Title: aspA Aspartate ammonia-lyase, Escherichia coli

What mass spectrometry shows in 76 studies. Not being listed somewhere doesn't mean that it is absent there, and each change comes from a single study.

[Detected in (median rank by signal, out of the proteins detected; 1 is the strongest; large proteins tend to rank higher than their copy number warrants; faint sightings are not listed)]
- cultured cells (Escherichia coli with Eggerthella lenta); no. 37 of 1300 (1 study)
- cultured cells (Escherichia coli with Piromyces finnis); no. 62 of 1600 (1 study)
- biofilm; no. 82 of 2100 (2 studies, 77 to 88)
- adhered cells; no. 100 of 1000 (1 study)
- cultured cells; no. 150 of 1700 (61 studies, middle half 87 to 240)
- cultured cells (Escherichia coli with Escherichia virus T7); no. 210 of 2700 (1 study)
- cultured cells (Escherichia coli with Escherichia phage hildybeyeler); no. 200 of 2400 (1 study)
- SNU-C5 cells (Homo sapiens with Escherichia coli); no. 3900 of 9100 (1 study)

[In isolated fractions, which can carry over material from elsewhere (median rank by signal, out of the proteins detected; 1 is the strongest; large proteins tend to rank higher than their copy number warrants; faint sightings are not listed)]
- cultured cells, Tris-soluble fraction; no. 40 of 830 (1 study)
- cultured cells, insoluble fraction; no. 97 of 1500 (2 studies, 73 to 120)
- cultured cells, inclusion bodies; no. 87 of 1100 (1 study)
- colony biofilm, outer membrane and extracellular matrix; no. 68 of 610 (1 study)
- cultured cells, soluble high molecular weight fraction; no. 140 of 1800 (1 study)
- cultured cells, ribosomes; no. 180 of 660 (1 study)
- cultured cells, 20S particles; no. 250 of 1100 (1 study)
- cultured cells, membrane vesicles; no. 350 of 1500 (1 study)
- cultured cells, membrane vesicles, gradient fraction 10; no. 310 of 1100 (1 study)
- cultured cells, membrane vesicles, gradient fraction 8; no. 420 of 2000 (1 study)
- cultured cells, membrane vesicles, gradient fraction 7; no. 510 of 2000 (1 study)
- cultured cells, membrane vesicles, gradient fraction 11; no. 530 of 1900 (1 study)

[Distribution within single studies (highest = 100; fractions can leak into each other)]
- fractions of cultured cells: membrane vesicles, gradient fraction 8 100, membrane vesicles 96, membrane vesicles, gradient fraction 7 79, membrane vesicles, gradient fraction 10 79, down to membrane vesicles, gradient fraction 4 49
- fractions of cultured cells: Tris-soluble fraction 100, Tris/Triton X-100-soluble fraction 19, Tris/SDS-soluble fraction 11

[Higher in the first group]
- relA spoT double mutant vs wild type, in Escherichia coli MG1655 cultures grown to mid-log phase: 2.6× (n=3)
- early stationary phase vs exponential phase, in Escherichia coli K-12 DH5α cells grown in M9LB medium: 2.1× (n=3)
- exponential phase vs lag phase, in OOPS interphase (protein-RNA adducts) from UV-cross-linked Escherichia coli K-12 DH5α cells grown in M9LB medium: 1.6× (n=3)
- evolved K4Me2 vs K4e parental strain, during mevalonate production, in engineered formatotrophic Escherichia coli K4 strains carrying the mevalonate pathway plasmid: 1.6× (n=4)
- K4M* strain vs K4e parental strain, in engineered formatotrophic Escherichia coli K4 strains: 1.6× (n=3)
- evolved K4Me1 vs K4e parental strain, in engineered formatotrophic Escherichia coli K4 strains: 1.6× (n=3)
- evolved K4Me2 vs K4e parental strain, in engineered formatotrophic Escherichia coli K4 strains: 2.1× (n=3)
- glucose plus casamino acids vs glucose only, strain LY177, in Escherichia coli cells grown in M9 minimal medium: quantified only in LY177 CAA (n=3)
- EPEC-0 infection (2 h) vs uninfected, in human SNU-C5 colorectal cancer cells: 3.9× (n=2)
- EPEC-1 infection (2 h) vs uninfected, in human SNU-C5 colorectal cancer cells: 20× (n=2)
- EPEC-2 infection (2 h) vs uninfected, in human SNU-C5 colorectal cancer cells: 15× (n=2)
- EPEC-1 TirAA infection (2 h) vs uninfected, in human SNU-C5 colorectal cancer cells: 25× (n=2)

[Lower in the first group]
- pta mutant vs wild type, in Escherichia coli cells: 2.3× (n=3)
- dnaKJ deletion vs wild type, in Escherichia coli MG1655 cells grown in LB: 1.7× (n=2)
- periplasmic hGH production (Hbp signal peptide) vs empty vector, in Escherichia coli W3110 Δrha cells carrying a rhamnose-inducible expression vector, grown in LB: 1.7× (n=3)
- aerobic vs anaerobic growth, wild type, in uropathogenic Escherichia coli CFT073 cells grown in MOPS glucose minimal medium: 1.7× (n=3)
- aerobic vs anaerobic growth, wild type, in Escherichia coli K-12 MG1655 cells grown in MOPS glucose minimal medium: 5.5× (n=3)
- 90 min outgrowth vs stationary phase (0 min), in Escherichia coli K-12 cells growing in LB: 3× (n=2)
- nitroxoline-resistant mutant M10 vs wild type, in Escherichia coli ATCC 25922 grown to early stationary phase in Mueller-Hinton broth: 2.5× (n=4)
- lon E240K suppressor vs rnpA49 parent, both at 30 C, in Escherichia coli K-12 MG1655 cultures: 1.7× (n=2)
- lon E240K suppressor vs rnpA49 parent, both at 40 C, in Escherichia coli K-12 MG1655 cultures: 1.8× (n=2)
- recA deletion vs wild type, both treated with ciprofloxacin, in Escherichia coli ATCC 25922 cultures in LB medium: 1.7× (n=6)
- recA deletion vs wild type, both treated with ciprofloxacin, in Escherichia coli clinical isolate FI14 cultures in LB medium: 3.2× (n=6)
- 2,2'-dipyridyl (iron chelation) vs no chelator, in tusA deletion, in Escherichia coli BW25113 cells grown anaerobically in LB with nitrate: 1.8× (n=3)
- evolved K4Me1 vs K4e parental strain, during mevalonate production, in engineered formatotrophic Escherichia coli K4 strains carrying the mevalonate pathway plasmid: 2.6× (n=4)
- Resc4 expression vs natural metC expression, in soluble fraction of E. coli delta metC cells grown in minimal medium to stationary phase: 1.6× (n=3)

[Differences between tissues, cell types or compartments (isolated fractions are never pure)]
- Tris/Triton X-100-soluble fraction vs Tris-soluble fraction, in Escherichia coli K-12 MG1655 cells grown in LB to early stationary phase: 3.6× lower (n=3)
- Tris/SDS-soluble fraction vs Tris-soluble fraction, in Escherichia coli K-12 MG1655 cells grown in LB to early stationary phase: 8.5× lower (n=3)
- outer membrane vesicles vs parent whole bacteria, in Escherichia coli cultured cells: 24× lower (n=3)